# CLTA (Clathrin light chain), Macaca fascicularis

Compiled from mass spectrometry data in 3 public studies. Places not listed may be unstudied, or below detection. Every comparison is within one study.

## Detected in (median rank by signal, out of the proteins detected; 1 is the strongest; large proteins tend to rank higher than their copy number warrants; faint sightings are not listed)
  spinal cord; no. 540 of 5200 (1 study)
  cerebral cortex; no. 600 of 5300 (1 study)
  liver; no. 740 of 4300 (1 study)

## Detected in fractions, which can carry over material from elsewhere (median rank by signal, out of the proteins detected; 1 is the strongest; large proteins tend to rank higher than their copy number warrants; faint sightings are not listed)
  cerebral cortex, synaptosomes; no. 360 of 7900 (1 study)